== PA14_40980 (Putative Enoyl-CoA hydratase), Pseudomonas aeruginosa ==

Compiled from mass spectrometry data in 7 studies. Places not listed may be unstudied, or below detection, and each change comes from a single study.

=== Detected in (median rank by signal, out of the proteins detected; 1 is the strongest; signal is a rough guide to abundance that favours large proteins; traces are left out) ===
- pellicle biofilm  rank 500 of 1800 (1 study)
- cultured cells  rank 700 of 2600 (6 studies, 430 to 1300)

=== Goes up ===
- Pseudomonas aeruginosa PA14 liquid cultures | 6 h vs 1 h of growth | 1.6x (n=4)
- Pseudomonas aeruginosa PA14 liquid cultures | 10 h vs 1 h of growth | 1.7x (n=4)